ARA1 (L-arabinokinase) in Arabidopsis thaliana

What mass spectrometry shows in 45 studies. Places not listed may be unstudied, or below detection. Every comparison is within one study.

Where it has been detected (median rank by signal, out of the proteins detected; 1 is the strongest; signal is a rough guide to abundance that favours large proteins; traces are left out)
cell suspension culture	rank 590 of 4800 (1 study)
leaf epidermis	rank 690 of 3700 (1 study)
mature pollen	rank 760 of 3700 (1 study)
leaf epidermis (Arabidopsis thaliana with Fusarium graminearum)	rank 840 of 3600 (1 study)
seed	rank 1700 of 7800 (1 study)
cultured cells	rank 1200 of 3500 (3 studies, 1200 to 2600)
root	rank 1700 of 5700 (6 studies, 1100 to 3200)
shoot	rank 1600 of 4400 (5 studies, 1000 to 2900)
seedling	rank 1900 of 4300 (15 studies, middle half 1400 to 2100)
whole plant	rank 2000 of 4800 (4 studies, 1000 to 4200)
dry seed	rank 1600 of 2800 (1 study)
leaf	rank 1800 of 3200 (3 studies, 1000 to 2200)
rosette	rank 2500 of 3800 (3 studies, 1600 to 2700)

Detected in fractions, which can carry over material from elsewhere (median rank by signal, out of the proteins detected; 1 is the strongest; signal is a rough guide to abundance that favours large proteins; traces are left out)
cell suspension culture, soluble fraction	rank 910 of 6000 (1 study)
cultured cells, clathrin-coated vesicles	rank 890 of 3400 (1 study)
inflorescence, nuclei-enriched extract	rank 870 of 3200 (1 study)
seed, monosomes	rank 1400 of 6300 (1 study)
seed, polysomes	rank 1400 of 5300 (1 study)

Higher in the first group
leaves of 28-day-old Arabidopsis thaliana plants | pNHP1 line vs wild type | 1.6× (n=3)
seeds of Arabidopsis thaliana accession Col-0 | imbibed (48 h) vs after-ripened seeds, monosomal fraction | 3× (n=3)
seeds of Arabidopsis thaliana accession Col-0 | imbibed (48 h) vs freshly harvested seeds, polysomal fraction | 8× (n=3)
seeds of Arabidopsis thaliana accession Cvi-0 | imbibed (48 h) vs after-ripened seeds, monosomal fraction | 2.2× (n=3)
whole Arabidopsis thaliana plants | var1-1 mutant vs wild type, under cold stress at 12 °C | 1.9× (n=3)
Arabidopsis thaliana plants | carbon starvation vs control with carbon, in atg5 knockout | 2.1× (n=4)
Arabidopsis thaliana plants | carbon starvation vs control with carbon, in atg7 knockout | 2.1× (n=4)
Arabidopsis thaliana plants | carbon starvation vs control with carbon, in atg8 nine-gene mutant | 2.3× (n=4)

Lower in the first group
seeds of Arabidopsis thaliana accession Cvi-0 vs seeds of Arabidopsis thaliana accession Col-0 | Cvi-0 vs Col-0, imbibed seeds, monosomal fraction | 3.5× (n=3)
seeds of Arabidopsis thaliana accession Cvi-0 vs seeds of Arabidopsis thaliana accession Col-0 | Cvi-0 vs Col-0, imbibed seeds, polysomal fraction | 3.5× (n=3)

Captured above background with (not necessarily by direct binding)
anti-GFP pull-downs from three-week-old Arabidopsis thaliana plants | SWP73A-YFP pull-down vs YFP-only control | 2.7× (n=6)